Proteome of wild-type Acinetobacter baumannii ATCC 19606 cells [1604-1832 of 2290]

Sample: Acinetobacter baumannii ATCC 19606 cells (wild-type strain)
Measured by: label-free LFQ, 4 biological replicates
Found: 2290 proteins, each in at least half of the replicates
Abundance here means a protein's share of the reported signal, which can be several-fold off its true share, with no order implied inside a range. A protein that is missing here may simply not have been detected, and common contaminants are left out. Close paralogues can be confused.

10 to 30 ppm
cah Carbonate dehydratase
cntB Carnitine monooxygenase reductase subunit
csaA CsaA protein
cueR Cu(I)-responsive transcriptional regulator
cycA D-serine/D-alanine/glycine transporter
cysQ 3(2),5-bisphosphate nucleotidase CysQ
D0C6V3 3-oxoadipate CoA-transferase subunit A
dusB tRNA-dihydrouridine synthase B
ftsW Probable peptidoglycan glycosyltransferase FtsW
glpD Glycerol-3-phosphate dehydrogenase
glsA Glutaminase
gluQ Glutamyl-Q tRNA(Asp) synthetase
gudD Glucarate dehydratase
hflD High frequency lysogenization protein HflD homolog
HMPREF0010_00006 Toxin-antitoxin system, toxin component, Bro domain protein
HMPREF0010_00038 Methyltransferase, YaeB family
HMPREF0010_00098 BOF domain-containing protein
HMPREF0010_00105 DUF815 domain-containing protein
HMPREF0010_00159 Uncharacterized protein
HMPREF0010_00162 Circularly permuted ATP-grasp type 2 domain-containing protein
HMPREF0010_00191 Transcriptional regulator, AraC family
HMPREF0010_00196 ThiF family protein
HMPREF0010_00206 Uncharacterized protein
HMPREF0010_00221 Pseudouridine synthase
HMPREF0010_00241 Hydrolase, alpha/beta domain protein
HMPREF0010_00244 Putative 5-carboxymethyl-2-hydroxymuconate delta isomerase
HMPREF0010_00256 Chorismate mutase
HMPREF0010_00273 Putative septum site-determining protein MinC
HMPREF0010_00304 Transcriptional regulator, TetR family
HMPREF0010_00330 DsrH like protein
HMPREF0010_00376 Diguanylate cyclase (GGDEF) domain protein
HMPREF0010_00407 Rieske [2Fe-2S] domain protein
HMPREF0010_00455 Metallo-beta-lactamase domain protein
HMPREF0010_00458 Acyl-CoA dehydrogenase, C-terminal domain protein
HMPREF0010_00460 Phosphoglycerate mutase family protein
HMPREF0010_00472 Oxidoreductase, short chain dehydrogenase/reductase family protein
HMPREF0010_00499 Transcriptional regulator, MerR family
HMPREF0010_00524 Transcriptional regulator, GntR family
HMPREF0010_00543 GroES-like protein
HMPREF0010_00565 AAA_15 domain-containing protein
HMPREF0010_00580 Helicase C-terminal domain protein
HMPREF0010_00592 Response regulator receiver domain protein
HMPREF0010_00608 Uncharacterized protein
HMPREF0010_00639 Transcriptional regulator, TetR family
HMPREF0010_00692 Uncharacterized protein
HMPREF0010_00700 Uncharacterized protein
HMPREF0010_00745 Uncharacterized protein
HMPREF0010_00756 Uncharacterized protein
HMPREF0010_00762 Phosphoglycerate mutase family protein
HMPREF0010_00765 Abasic site processing protein
HMPREF0010_00766 Putative phosphonate C-P lyase system protein PhnK
HMPREF0010_00770 ABC transporter, substrate-binding protein, family 5
HMPREF0010_00800 Putative DNA polymerase III, delta subunit
HMPREF0010_00825 MaoC-like protein
HMPREF0010_00835 NAGPA domain-containing protein
HMPREF0010_00861 Uncharacterized protein
HMPREF0010_00874 HTH cro/C1-type domain-containing protein
HMPREF0010_00880 Acyltransferase
HMPREF0010_00886 ABC transporter, permease protein
HMPREF0010_00929 FCD domain protein
HMPREF0010_00945 Transcriptional regulator, GntR family
HMPREF0010_00959 Acetyltransferase, GNAT family
HMPREF0010_00967 LysR substrate binding domain protein
HMPREF0010_00968 Oxidoreductase, short chain dehydrogenase/reductase family protein
HMPREF0010_01012 LysR substrate binding domain protein
HMPREF0010_01026 Putative beta-ketoadipyl CoA thiolase
HMPREF0010_01056 Transcriptional regulator, GntR family
HMPREF0010_01059 Catalase-related peroxidase
HMPREF0010_01096 Transcriptional regulator, GntR family
HMPREF0010_01098 Dihydrodipicolinate synthetase family
HMPREF0010_01120 Type VI secretion protein, VC_A0111 family
HMPREF0010_01127 Uncharacterized protein
HMPREF0010_01155 Uncharacterized protein
HMPREF0010_01164 DUF2147 domain-containing protein
HMPREF0010_01172 Transcriptional regulator, AsnC family
HMPREF0010_01181 Putative YigZ family protein
HMPREF0010_01182 Membrane fusion protein (MFP) family protein
HMPREF0010_01200 Hydrolase, NUDIX family
HMPREF0010_01235 Flavin reductase-like protein
HMPREF0010_01264 NADH dehydrogenase subunit M
HMPREF0010_01307 Hydrolase
HMPREF0010_01376 Uncharacterized protein
HMPREF0010_01384 Class II glutamine amidotransferase
HMPREF0010_01399 FAD dependent oxidoreductase
HMPREF0010_01402 Efflux pump membrane protein
HMPREF0010_01420 Uncharacterized protein
HMPREF0010_01455 PGAP1-like protein
HMPREF0010_01464 Transporter, betaine/carnitine/choline family
HMPREF0010_01468 CobW/P47K family protein
HMPREF0010_01470 YaeQ protein
HMPREF0010_01491 Putative betaine-aldehyde dehydrogenase
HMPREF0010_01518 Uncharacterized protein
HMPREF0010_01546 Uncharacterized protein
HMPREF0010_01631 Stage II sporulation protein E
HMPREF0010_01642 YGGT family protein
HMPREF0010_01677 DNA_pol_B_exo2 domain-containing protein
HMPREF0010_01695 Endoribonuclease L-PSP
HMPREF0010_01713 Macrolide export ATP-binding/permease protein MacB
HMPREF0010_01716 Bax inhibitor-1/YccA family protein
HMPREF0010_01766 Uncharacterized protein
HMPREF0010_01793 Uncharacterized protein
HMPREF0010_01810 Endonuclease/exonuclease/phosphatase family protein
HMPREF0010_01819 Uncharacterized protein
HMPREF0010_01832 Lactamase_B domain-containing protein
HMPREF0010_01844 Oxidoreductase, short chain dehydrogenase/reductase family protein
HMPREF0010_01876 Uncharacterized protein
HMPREF0010_01941 Na+/H+ antiporter family protein
HMPREF0010_01943 DUF4442 domain-containing protein
HMPREF0010_01959 Putative general secretion pathway protein C
HMPREF0010_01960 Type II secretion system protein N
HMPREF0010_01967 Response regulator receiver domain protein
HMPREF0010_01975 Uncharacterized protein
HMPREF0010_01985 FeoA domain protein
HMPREF0010_02023 YchJ-like middle NTF2-like domain-containing protein
HMPREF0010_02025 Cytokinin riboside 5-monophosphate phosphoribohydrolase
HMPREF0010_02059 Putative ribosomal protein L11 methyltransferase
HMPREF0010_02065 Diacylglycerol kinase catalytic domain protein
HMPREF0010_02104 AB hydrolase-1 domain-containing protein
HMPREF0010_02122 UPF0178 protein HMPREF0010_02122
HMPREF0010_02138 RNA polymerase factor sigma-70
HMPREF0010_02185 Uncharacterized protein
HMPREF0010_02191 4HBT domain-containing protein
HMPREF0010_02194 DnaJ domain protein
HMPREF0010_02237 Uncharacterized protein
HMPREF0010_02253 Transcriptional regulator, AsnC family
HMPREF0010_02281 Lysine-2,3-aminomutase-related protein
HMPREF0010_02290 Pirin family protein
HMPREF0010_02292 YheO-like protein
HMPREF0010_02352 OmpW family protein
HMPREF0010_02369 Site-specific recombinase, phage integrase family
HMPREF0010_02378 Uncharacterized protein
HMPREF0010_02397 Uncharacterized protein
HMPREF0010_02434 Putative GABA permease
HMPREF0010_02499 Uncharacterized protein
HMPREF0010_02559 Antibiotic biosynthesis monooxygenase
HMPREF0010_02572 Putative lysine-specific permease
HMPREF0010_02619 Uncharacterized protein
HMPREF0010_02621 Transcriptional regulator, Rrf2 family
HMPREF0010_02660 TRAP transporter, DctM-like membrane protein
HMPREF0010_02685 Uncharacterized protein
HMPREF0010_02700 SH3 domain protein
HMPREF0010_02718 Uncharacterized protein
HMPREF0010_02722 Glycosyltransferase, group 1 family protein
HMPREF0010_02740 ATPase/histidine kinase/DNA gyrase B/HSP90 domain protein
HMPREF0010_02743 Stearoyl-CoA 9-desaturase
HMPREF0010_02766 Acetyltransferase, GNAT family
HMPREF0010_02767 Phospholipase, patatin family
HMPREF0010_02801 Uncharacterized protein
HMPREF0010_02815 Entericidin EcnA/B family protein
HMPREF0010_02828 Phospholipase, patatin family
HMPREF0010_02831 Uncharacterized protein
HMPREF0010_02863 Acyltransferase
HMPREF0010_02895 Amino acid permease
HMPREF0010_02922 Phage tail protein C-terminal domain-containing protein
HMPREF0010_02923 Uncharacterized protein
HMPREF0010_02942 Site-specific recombinase, phage integrase family
HMPREF0010_02983 Uncharacterized protein
HMPREF0010_03006 Peptidase, M48 family
HMPREF0010_03020 Transcriptional regulator, GntR family
HMPREF0010_03029 Uncharacterized protein
HMPREF0010_03030 SMI1/KNR4 family protein
HMPREF0010_03051 2Fe-2S iron-sulfur cluster binding domain protein
HMPREF0010_03070 Putative permease
HMPREF0010_03102 Uncharacterized protein
HMPREF0010_03137 Site-specific recombinase, phage integrase family
HMPREF0010_03152 Competence/damage-inducible domain protein CinA
HMPREF0010_03159 DUF2520 domain-containing protein
HMPREF0010_03229 Enoyl-CoA hydratase/isomerase family protein
HMPREF0010_03247 Oxidoreductase, short chain dehydrogenase/reductase family protein
HMPREF0010_03250 Uncharacterized protein
HMPREF0010_03259 Uncharacterized protein
HMPREF0010_03312 Uncharacterized protein
HMPREF0010_03349 Transcriptional regulator, TetR family
HMPREF0010_03355 Uncharacterized protein
HMPREF0010_03364 Putative 5-methylthioadenosine/S-adenosylhomocysteine nucleosidase
HMPREF0010_03386 Efflux transporter, RND family, MFP subunit
HMPREF0010_03387 RND transporter, HAE1/HME family, permease protein
HMPREF0010_03395 LysR substrate binding domain protein
HMPREF0010_03401 Uncharacterized protein
HMPREF0010_03402 Peptidase, M23 family
HMPREF0010_03407 UPF0260 protein HMPREF0010_03407
HMPREF0010_03451 Catalase
HMPREF0010_03459 Transcriptional regulator, TetR family
HMPREF0010_03503 Uncharacterized protein
HMPREF0010_03510 Metallo-beta-lactamase domain protein
HMPREF0010_03526 Isochorismatase family protein
HMPREF0010_03527 HTH asnC-type domain-containing protein
HMPREF0010_03559 Uncharacterized protein
HMPREF0010_03570 Uncharacterized protein
HMPREF0010_03628 Uncharacterized protein
HMPREF0010_03635 Copper-exporting ATPase
HMPREF0010_03681 Metal/formaldehyde-sensitive transcriptional repressor
HMPREF0010_03696 RND type efflux pump involved in aminoglycoside resistance
HMPREF0010_03717 Glutathione S-transferase, N-terminal domain protein
HMPREF0010_03732 DNA replication protein
HMPREF0010_03743 Toxin-antitoxin system, toxin component, RelE family
HMPREF0010_03752 DNA-binding helix-turn-helix protein
ispD 2-C-methyl-D-erythritol 4-phosphate cytidylyltransferase
ispZ Probable intracellular septation protein A
kgtP Alpha-ketoglutarate permease
kptA Probable RNA 2-phosphotransferase
kynU Kynureninase
lnt Apolipoprotein N-acyltransferase
mmgC Acyl-CoA dehydrogenase
mraY Phospho-N-acetylmuramoyl-pentapeptide-transferase
mrdB Peptidoglycan glycosyltransferase MrdB
ndh NADH dehydrogenase
nth Endonuclease III
pcaD 3-oxoadipate enol-lactonase
phoR Phosphate regulon sensor kinase PhoR
pilG Protein PilG
priA Primosomal protein N
prmB 50S ribosomal protein L3 glutamine methyltransferase
recB RecBCD enzyme subunit RecB
recR Recombination protein RecR
rimI [Ribosomal protein S18]-alanine N-acetyltransferase
rlmH Ribosomal RNA large subunit methyltransferase H
rnhB Ribonuclease HII
rnpA Ribonuclease P protein component
rsmC Ribosomal RNA small subunit methyltransferase C
ruvC Crossover junction endodeoxyribonuclease RuvC
scpB Segregation and condensation protein B
sdhC Succinate dehydrogenase, cytochrome b556 subunit
thiL Thiamine-monophosphate kinase
truA tRNA pseudouridine synthase A
tusE Sulfurtransferase
uvrC UvrABC system protein C
xerD Tyrosine recombinase XerD
ybeY Endoribonuclease YbeY